# Proteins in cell pellets of an artificial four-member bovine gut bacterial consortium grown on fructose (rows 1–231 of 3008)

Four anaerobic gut bacteria making up the study's bovine consortium (Prevotella ruminicola, now Xylanibacter ruminicola; Megasphaera elsdenii; Butyrivibrio fibrisolvens; Anaerobutyricum hallii) were grown in YCFA medium with fructose as the carbon source. The cell pellet was lysed and its proteins measured by label-free mass spectrometry. This is the 'artificial' version of the consortium, which the study keeps separate from the consortium grown together. Each protein is searched against a combined database of the member genomes, so its level also reflects how much of the community its species makes up.

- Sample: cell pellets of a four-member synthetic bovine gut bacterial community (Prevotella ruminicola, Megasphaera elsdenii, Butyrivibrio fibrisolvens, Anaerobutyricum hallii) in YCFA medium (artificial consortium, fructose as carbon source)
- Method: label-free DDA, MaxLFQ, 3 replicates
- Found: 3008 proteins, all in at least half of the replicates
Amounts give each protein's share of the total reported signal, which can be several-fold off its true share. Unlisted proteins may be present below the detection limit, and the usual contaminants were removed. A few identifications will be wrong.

rank	id	description	matched species	abundance (%)
1	SHI26979.1	elongation factor Tu	Butyrivibrio fibrisolvens	3
2	AVO74657.1	acetyl-CoA C-acetyltransferase	Megasphaera elsdenii	1.7
3	AVO75011.1	outer membrane insertion signal	Megasphaera elsdenii	1.4
4	SHI29118.1	multiple sugar transport system ATP-binding protein	Butyrivibrio fibrisolvens	1.3
5	SHI72300.1	electron transfer flavoprotein beta subunit	Butyrivibrio fibrisolvens	1.2
6	AVO74968.1	acyl-CoA dehydrogenase, short-chain specific	Megasphaera elsdenii	1.2
7	AVO74418.1	elongation factor Tu	Megasphaera elsdenii	1.2
8	SHH69157.1	putative multiple sugar transport system substrate-binding protein	Butyrivibrio fibrisolvens	1.1
9	AVO74656.1	acetyl-CoA C-acetyltransferase	Megasphaera elsdenii	1.1
10	AVO73524.1	3-hydroxybutyryl-CoA dehydrogenase	Megasphaera elsdenii	1.1
11	AVO73689.1	chaperonin GroEL	Megasphaera elsdenii	0.99
12	SHI83999.1	glyceraldehyde 3-phosphate dehydrogenase	Butyrivibrio fibrisolvens	0.85
13	AVO73558.1	PLP-dependent aminotransferase family protein	Megasphaera elsdenii	0.82
14	SHI72378.1	3-hydroxybutyryl-CoA dehydrogenase	Butyrivibrio fibrisolvens	0.81
15	SHI72467.1	acetyl-CoA C-acetyltransferase	Butyrivibrio fibrisolvens	0.81
16	AVO74243.1	dinitrogenase iron-molybdenum cofactor biosynthesis protein	Megasphaera elsdenii	0.8
17	AVO74074.1	50S ribosomal protein L7/L12	Megasphaera elsdenii	0.78
18	AVO75295.1	HU family DNA-binding protein	Megasphaera elsdenii	0.75
19	SHI72338.1	butyryl-CoA dehydrogenase	Butyrivibrio fibrisolvens	0.74
20	SHH02081.1	NifU homolog involved in Fe-S cluster formation	Butyrivibrio fibrisolvens	0.72
21	AVO74180.1	HPr family phosphocarrier protein	Megasphaera elsdenii	0.7
22	SHI46994.1	arabinogalactan oligomer / maltooligosaccharide transport system substrate-binding protein	Butyrivibrio fibrisolvens	0.69
23	SHI34919.1	phosphoenolpyruvate carboxykinase (ATP)	Butyrivibrio fibrisolvens	0.67
24	SHI15246.1	elongation factor Ts	Butyrivibrio fibrisolvens	0.66
25	SHI84552.1	small subunit ribosomal protein S1	Butyrivibrio fibrisolvens	0.64
26	SHI26946.1	large subunit ribosomal protein L7/L12	Butyrivibrio fibrisolvens	0.63
27	SHI72257.1	electron transfer flavoprotein alpha subunit	Butyrivibrio fibrisolvens	0.63
28	WP_013063865.1	type I glyceraldehyde-3-phosphate dehydrogenase		0.62
29	SHI26939.1	large subunit ribosomal protein L10	Butyrivibrio fibrisolvens	0.59
30	SHI84107.1	triosephosphate isomerase	Butyrivibrio fibrisolvens	0.57
31	AVO74033.1	regulator	Megasphaera elsdenii	0.57
32	SHI27063.1	large subunit ribosomal protein L5	Butyrivibrio fibrisolvens	0.57
33	SHI72426.1	enoyl-CoA hydratase	Butyrivibrio fibrisolvens	0.55
34	AVO74635.1	elongation factor P	Megasphaera elsdenii	0.53
35	SHI84055.1	phosphoglycerate kinase	Butyrivibrio fibrisolvens	0.53
36	SHI15944.1	chaperonin GroEL	Butyrivibrio fibrisolvens	0.5
37	AVO74511.1	phosphoglycerate kinase	Megasphaera elsdenii	0.5
38	SHH83935.1	pyruvate phosphate dikinase	Butyrivibrio fibrisolvens	0.49
39	AVO74075.1	50S ribosomal protein L10	Megasphaera elsdenii	0.49
40	AVO73690.1	co-chaperone GroES	Megasphaera elsdenii	0.48
41	SHI53861.1	UDP-glucose 4-epimerase	Butyrivibrio fibrisolvens	0.47
42	AVO74512.1	triose-phosphate isomerase	Megasphaera elsdenii	0.46
43	AVO73523.1	crotonase	Megasphaera elsdenii	0.42
44	SHI02920.1	superoxide reductase	Butyrivibrio fibrisolvens	0.42
45	AVO75285.1	ribosome recycling factor	Megasphaera elsdenii	0.4
46	SHI29611.1	fructose-bisphosphate aldolase, class II	Butyrivibrio fibrisolvens	0.37
47	SHI27072.1	small subunit ribosomal protein S8	Butyrivibrio fibrisolvens	0.36
48	SHI27053.1	large subunit ribosomal protein L14	Butyrivibrio fibrisolvens	0.36
49	SHH53499.1	glutamate dehydrogenase (NADP+)	Butyrivibrio fibrisolvens	0.35
50	SHI15256.1	small subunit ribosomal protein S2	Butyrivibrio fibrisolvens	0.35
51	SHI28581.1	formate C-acetyltransferase	Butyrivibrio fibrisolvens	0.35
52	AVO74244.1	glutaredoxin	Megasphaera elsdenii	0.35
53	WP_013063031.1	elongation factor Tu		0.34
54	SHI27155.1	DNA-directed RNA polymerase subunit alpha	Butyrivibrio fibrisolvens	0.34
55	etfB	Electron transfer flavoprotein subunit beta	Megasphaera elsdenii	0.32
56	AVO74197.1	hypothetical protein C6362_04165	Megasphaera elsdenii	0.32
57	SHI26151.1	fructose-bisphosphate aldolase, class II	Butyrivibrio fibrisolvens	0.32
58	AVO75227.1	flavodoxin family protein	Megasphaera elsdenii	0.3
59	AVO73736.1	LL-diaminopimelate aminotransferase	Megasphaera elsdenii	0.3
60	WP_013063286.1	50S ribosomal protein L7/L12		0.29
61	AVO74508.1	type I glyceraldehyde-3-phosphate dehydrogenase	Megasphaera elsdenii	0.29
62	SHI18757.1	Rubrerythrin	Butyrivibrio fibrisolvens	0.28
63	AVO74582.1	bifunctional 4-hydroxy-3-methylbut-2-enyl diphosphate reductase/30S ribosomal protein S1	Megasphaera elsdenii	0.28
64	WP_013064390.1	hypothetical protein	Prevotella ruminicola	0.27
65	AVO74018.1	4-hydroxybutyryl-CoA dehydratase	Megasphaera elsdenii	0.27
66	SHI05043.1	small subunit ribosomal protein S6	Butyrivibrio fibrisolvens	0.26
67	WP_013065231.1	phosphoenolpyruvate carboxykinase (ATP)		0.26
68	SHI24056.1	Acetyl-CoA carboxylase, carboxyltransferase component	Butyrivibrio fibrisolvens	0.25
69	WP_013065322.1	nitrogen-fixing protein NifU		0.25
70	AVO74836.1	S-layer homology domain-containing protein	Megasphaera elsdenii	0.25
71	AVO73923.1	rubrerythrin family protein	Megasphaera elsdenii	0.25
72	WP_014016799.1	class II fructose-1,6-bisphosphate aldolase		0.25
73	SHI72508.1	putative sigma-54 modulation protein	Butyrivibrio fibrisolvens	0.25
74	WP_028907532.1	hypothetical protein		0.24
75	WP_014015309.1	acetyl-CoA hydrolase/transferase family protein	Megasphaera elsdenii	0.24
76	SHI27032.1	small subunit ribosomal protein S3	Butyrivibrio fibrisolvens	0.24
77	SHI23304.1	large subunit ribosomal protein L21	Butyrivibrio fibrisolvens	0.24
78	AVO73520.1	nucleotide exchange factor GrpE	Megasphaera elsdenii	0.23
79	AVO74076.1	50S ribosomal protein L1	Megasphaera elsdenii	0.23
80	SHI55703.1	replication restart DNA helicase PriA	Butyrivibrio fibrisolvens	0.23
81	AVO74408.1	NADP-specific glutamate dehydrogenase	Megasphaera elsdenii	0.22
82	AVO73850.1	universal stress protein	Megasphaera elsdenii	0.22
83	SHI17667.1	raffinose/stachyose/melibiose transport system substrate-binding protein	Butyrivibrio fibrisolvens	0.22
84	WP_013065104.1	class II fructose-1,6-bisphosphate aldolase	Prevotella ruminicola	0.22
85	AVO74443.1	adenylate kinase	Megasphaera elsdenii	0.22
86	SHI27005.1	large subunit ribosomal protein L4	Butyrivibrio fibrisolvens	0.21
87	SHI27087.1	large subunit ribosomal protein L18	Butyrivibrio fibrisolvens	0.21
88	AVO73554.1	cold shock domain-containing protein	Megasphaera elsdenii	0.21
89	WP_013064050.1	HU family DNA-binding protein		0.2
90	SHI24023.1	oxaloacetate decarboxylase, alpha subunit	Butyrivibrio fibrisolvens	0.2
91	SHI24395.1	elongation factor G	Butyrivibrio fibrisolvens	0.2
92	AVO73960.1	shikimate dehydrogenase	Megasphaera elsdenii	0.2
93	SHI26869.1	butyrate kinase	Butyrivibrio fibrisolvens	0.2
94	SHI26927.1	large subunit ribosomal protein L1	Butyrivibrio fibrisolvens	0.19
95	SHI26974.1	elongation factor G	Butyrivibrio fibrisolvens	0.19
96	SHI27149.1	small subunit ribosomal protein S4	Butyrivibrio fibrisolvens	0.19
97	SHI53714.1	L-fucose isomerase	Butyrivibrio fibrisolvens	0.19
98	AVO74537.1	dihydroxyacetone kinase subunit DhaK	Megasphaera elsdenii	0.19
99	AVO73761.1	beta-ketoacyl-[acyl-carrier-protein] synthase II	Megasphaera elsdenii	0.18
100	WP_013063408.1	lipoprotein	Prevotella ruminicola	0.18
101	SHI93832.1	hypothetical protein SAMN02745229_03866	Butyrivibrio fibrisolvens	0.18
102	AVO74144.1	flagellar motor protein MotB	Megasphaera elsdenii	0.18
103	SHI85291.1	deoxyribose-phosphate aldolase	Butyrivibrio fibrisolvens	0.18
104	SHI26862.1	phosphate butyryltransferase	Butyrivibrio fibrisolvens	0.18
105	SHH89614.1	glucose-6-phosphate isomerase	Butyrivibrio fibrisolvens	0.17
106	SHI86308.1	putative endopeptidase	Butyrivibrio fibrisolvens	0.17
107	SHI98393.1	trigger factor	Butyrivibrio fibrisolvens	0.17
108	WP_013065388.1	redoxin domain-containing protein	Prevotella ruminicola	0.17
109	AVO73494.1	50S ribosomal protein L21	Megasphaera elsdenii	0.17
110	SHI49258.1	3-oxoacyl-[acyl-carrier-protein] synthase II	Butyrivibrio fibrisolvens	0.17
111	WP_013063070.1	hypothetical protein		0.17
112	AVO74125.1	desulfoferrodoxin	Megasphaera elsdenii	0.17
113	SHI27010.1	large subunit ribosomal protein L23	Butyrivibrio fibrisolvens	0.17
114	SHI40397.1	cold shock protein (beta-ribbon, CspA family)	Butyrivibrio fibrisolvens	0.16
115	SHI04622.1	pyruvate-ferredoxin/flavodoxin oxidoreductase	Butyrivibrio fibrisolvens	0.16
116	AVO74130.1	cobalt chelatase	Megasphaera elsdenii	0.16
117	SHH89305.1	putative multiple sugar transport system substrate-binding protein	Butyrivibrio fibrisolvens	0.16
118	AVO74305.1	FAD-dependent oxidoreductase	Megasphaera elsdenii	0.16
119	AVO73804.1	hypothetical protein C6362_01915	Megasphaera elsdenii	0.16
120	SHH12853.1	oligopeptide transport system substrate-binding protein	Butyrivibrio fibrisolvens	0.15
121	AVO75468.1	DUF541 domain-containing protein	Megasphaera elsdenii	0.15
122	WP_013064482.1	elongation factor Ts		0.15
123	AVO74054.1	HAD family phosphatase	Megasphaera elsdenii	0.15
124	SHH85517.1	4-methyl-5(b-hydroxyethyl)-thiazole monophosphate biosynthesis	Butyrivibrio fibrisolvens	0.15
125	AVO73685.1	RidA family protein	Megasphaera elsdenii	0.15
126	SHH40870.1	recombination protein RecA	Butyrivibrio fibrisolvens	0.15
127	SHI29268.1	Uncharacterized conserved protein YaaN involved in tellurite resistance	Butyrivibrio fibrisolvens	0.15
128	SHH70392.1	transketolase	Butyrivibrio fibrisolvens	0.14
129	WP_013065663.1	superoxide dismutase	Prevotella ruminicola	0.14
130	AVO74439.1	30S ribosomal protein S5	Megasphaera elsdenii	0.14
131	SHI53514.1	F-type H+-transporting ATPase subunit alpha	Butyrivibrio fibrisolvens	0.14
132	SHH53624.1	elongation factor P	Butyrivibrio fibrisolvens	0.14
133	AVO74436.1	30S ribosomal protein S8	Megasphaera elsdenii	0.14
134	AVO74300.1	lactate utilization protein C	Megasphaera elsdenii	0.14
135	AVO74036.1	ATP-binding protein	Megasphaera elsdenii	0.13
136	SHI27093.1	small subunit ribosomal protein S5	Butyrivibrio fibrisolvens	0.13
137	SHI27080.1	large subunit ribosomal protein L6	Butyrivibrio fibrisolvens	0.13
138	SHI49353.1	[acyl-carrier-protein] S-malonyltransferase	Butyrivibrio fibrisolvens	0.13
139	SHI28609.1	protein of unknown function	Butyrivibrio fibrisolvens	0.13
140	WP_013065496.1	triose-phosphate isomerase		0.13
141	AVO74962.1	SufS family cysteine desulfurase	Megasphaera elsdenii	0.13
142	WP_013063842.1	response regulator transcription factor		0.13
143	SHI36298.1	6-phosphofructokinase	Butyrivibrio fibrisolvens	0.13
144	WP_013064757.1	3-phosphoserine/phosphohydroxythreonine transaminase		0.13
145	AVO75044.1	acetate kinase	Megasphaera elsdenii	0.13
146	SHH70425.1	transketolase	Butyrivibrio fibrisolvens	0.13
147	AVO74417.1	elongation factor G	Megasphaera elsdenii	0.13
148	SHI58236.1	Polymer-forming protein	Butyrivibrio fibrisolvens	0.12
149	AVO74754.1	thioesterase	Megasphaera elsdenii	0.12
150	SHH94887.1	hypothetical protein SAMN02745229_01294	Butyrivibrio fibrisolvens	0.12
151	SHI98348.1	ATP-dependent Clp protease, protease subunit	Butyrivibrio fibrisolvens	0.12
152	AVO75013.1	ribosome-associated translation inhibitor RaiA	Megasphaera elsdenii	0.12
153	SHI28351.1	dTDP-glucose 4,6-dehydratase	Butyrivibrio fibrisolvens	0.12
154	AVO73819.1	BREX-3 system P-loop-containing protein BrxF	Megasphaera elsdenii	0.12
155	AVO74049.1	hypothetical protein C6362_03290	Megasphaera elsdenii	0.12
156	SHH12083.1	Leucyl aminopeptidase (aminopeptidase T)	Butyrivibrio fibrisolvens	0.11
157	SHI70121.1	hypothetical protein SAMN02745229_03482	Butyrivibrio fibrisolvens	0.11
158	SHI46531.1	phosphoribosylformylglycinamidine cyclo-ligase	Butyrivibrio fibrisolvens	0.11
159	WP_013065033.1	galactose mutarotase		0.11
160	SHI24041.1	Biotin-requiring enzyme	Butyrivibrio fibrisolvens	0.11
161	WP_013063631.1	30S ribosomal protein S1		0.11
162	SHI05024.1	single-strand DNA-binding protein	Butyrivibrio fibrisolvens	0.11
163	SHH94531.1	glycerate dehydrogenase	Butyrivibrio fibrisolvens	0.11
164	SHI17688.1	alpha-galactosidase	Butyrivibrio fibrisolvens	0.11
165	AVO75469.1	phosphoribosylaminoimidazolesuccinocarboxamide synthase	Megasphaera elsdenii	0.11
166	SHI42405.1	endo-1,4-beta-xylanase	Butyrivibrio fibrisolvens	0.11
167	SHH88963.1	hypothetical protein SAMN02745229_01087	Butyrivibrio fibrisolvens	0.11
168	SHH48242.1	large subunit ribosomal protein L19	Butyrivibrio fibrisolvens	0.1
169	AVO74792.1	cell division protein FtsZ	Megasphaera elsdenii	0.1
170	SHI20779.1	molecular chaperone DnaK	Butyrivibrio fibrisolvens	0.1
171	AVO74884.1	FAD-binding oxidoreductase	Megasphaera elsdenii	0.1
172	WP_013065079.1	glucosamine-6-phosphate deaminase		0.1
173	SHI26914.1	transcription antitermination protein nusG	Butyrivibrio fibrisolvens	0.1
174	AVO73846.1	FprA family A-type flavoprotein	Megasphaera elsdenii	0.1
175	SHI36203.1	methionine adenosyltransferase	Butyrivibrio fibrisolvens	0.1
176	SHI26920.1	large subunit ribosomal protein L11	Butyrivibrio fibrisolvens	0.1
177	SHI10847.1	Threonine dehydrogenase	Butyrivibrio fibrisolvens	0.1
178	AVO75283.1	translation elongation factor Ts	Megasphaera elsdenii	0.099
179	SHI70787.1	putative aldouronate transport system substrate-binding protein	Butyrivibrio fibrisolvens	0.099
180	AVO75102.1	electron transfer flavoprotein beta subunit/FixA family protein	Megasphaera elsdenii	0.099
181	SHI58284.1	uridylate kinase	Butyrivibrio fibrisolvens	0.099
182	SHI58847.1	NusA antitermination factor	Butyrivibrio fibrisolvens	0.099
183	AVO74149.1	hypothetical protein C6362_03915	Megasphaera elsdenii	0.099
184	SHI59313.1	polyribonucleotide nucleotidyltransferase	Butyrivibrio fibrisolvens	0.099
185	SHI25606.1	2-dehydro-3-deoxyphosphogluconate aldolase / (4S)-4-hydroxy-2-oxoglutarate aldolase	Butyrivibrio fibrisolvens	0.098
186	WP_013065257.1	phosphoglycerate kinase		0.098
187	WP_013063010.1	trigger factor		0.098
188	SHI53613.1	F-type H+-transporting ATPase subunit beta	Butyrivibrio fibrisolvens	0.098
189	SHI12658.1	6-phosphofructokinase 1	Butyrivibrio fibrisolvens	0.097
190	AVO73514.1	histidine triad nucleotide-binding protein	Megasphaera elsdenii	0.097
191	SHI58327.1	ribosome recycling factor	Butyrivibrio fibrisolvens	0.096
192	AVO74047.1	hypothetical protein C6362_03280	Megasphaera elsdenii	0.095
193	AVO74387.1	elongation factor Tu	Megasphaera elsdenii	0.095
194	SHI29334.1	DNA-binding protein HU-beta	Butyrivibrio fibrisolvens	0.094
195	SHH85143.1	beta-fructofuranosidase	Butyrivibrio fibrisolvens	0.094
196	SHI11490.1	Adenylosuccinate synthetase	Butyrivibrio fibrisolvens	0.093
197	SHI26952.1	DNA-directed RNA polymerase subunit beta	Butyrivibrio fibrisolvens	0.093
198	AVO75048.1	pyruvate:ferredoxin (flavodoxin) oxidoreductase	Megasphaera elsdenii	0.092
199	SHI23329.1	GTP-binding protein	Butyrivibrio fibrisolvens	0.091
200	AVO74899.1	lactoylglutathione lyase	Megasphaera elsdenii	0.091
201	SHI46071.1	cysteine synthase A	Butyrivibrio fibrisolvens	0.091
202	AVO74509.1	2,3-bisphosphoglycerate-independent phosphoglycerate mutase	Megasphaera elsdenii	0.091
203	SHH03825.1	hypothetical protein SAMN02745229_00059	Butyrivibrio fibrisolvens	0.091
204	SHI27106.1	large subunit ribosomal protein L15	Butyrivibrio fibrisolvens	0.091
205	SHH82532.1	3-deoxy-D-arabinoheptulosonate-7-phosphate synthase	Butyrivibrio fibrisolvens	0.09
206	AVO74380.1	hypothetical protein C6362_05210	Megasphaera elsdenii	0.089
207	WP_013063889.1	rubrerythrin family protein		0.088
208	SHH41724.1	Membrane protease subunit, stomatin/prohibitin family, contains C-terminal Zn-ribbon domain	Butyrivibrio fibrisolvens	0.088
209	AVO73519.1	molecular chaperone DnaK	Megasphaera elsdenii	0.088
210	WP_013065513.1	IMP cyclohydrolase		0.088
211	SHH88801.1	rod shape-determining protein MreB	Butyrivibrio fibrisolvens	0.088
212	SHI49305.1	3-oxoacyl-[acyl-carrier-protein] reductase	Butyrivibrio fibrisolvens	0.087
213	SHH45839.1	basic membrane protein A	Butyrivibrio fibrisolvens	0.087
214	SHI29565.1	alpha-glucosidase	Butyrivibrio fibrisolvens	0.086
215	WP_013063861.1	30S ribosomal protein S16		0.086
216	WP_013063372.1	NADP-specific glutamate dehydrogenase		0.086
217	SHI15958.1	chaperonin GroES	Butyrivibrio fibrisolvens	0.086
218	SHI12787.1	DNA-binding protein HU-beta	Butyrivibrio fibrisolvens	0.085
219	SHH03667.1	ferredoxin--NADP+ reductase	Butyrivibrio fibrisolvens	0.085
220	AVO74805.1	trigger factor	Megasphaera elsdenii	0.085
221	AVO75334.1	6,7-dimethyl-8-ribityllumazine synthase	Megasphaera elsdenii	0.084
222	SHI04531.1	uracil phosphoribosyltransferase	Butyrivibrio fibrisolvens	0.084
223	SHI92496.1	IMP dehydrogenase	Butyrivibrio fibrisolvens	0.083
224	SHI28932.1	transcription elongation factor GreA	Butyrivibrio fibrisolvens	0.083
225	SHI15931.1	adenine phosphoribosyltransferase	Butyrivibrio fibrisolvens	0.083
226	SHJ05842.1	phosphoglucomutase	Butyrivibrio fibrisolvens	0.082
227	SHH69207.1	Alcohol dehydrogenase, class IV	Butyrivibrio fibrisolvens	0.082
228	SHI13905.1	arabinoxylan arabinofuranohydrolase	Butyrivibrio fibrisolvens	0.082
229	AVO73763.1	acyl carrier protein	Megasphaera elsdenii	0.08
230	SHH02238.1	aspartate-semialdehyde dehydrogenase	Butyrivibrio fibrisolvens	0.08
231	SHH12914.1	phosphoglycerate mutase	Butyrivibrio fibrisolvens	0.079

Near the top are elongation factor Tu and the enzymes that turn acetyl-CoA into butyrate: acetyl-CoA acetyltransferase, 3-hydroxybutyryl-CoA dehydrogenase, crotonase, enoyl-CoA hydratase, butyryl-CoA dehydrogenase and electron transfer flavoprotein. Several of these appear as separate entries from Butyrivibrio and Megasphaera, both butyrate producers. Glycolytic enzymes and sugar-transport proteins are also prominent.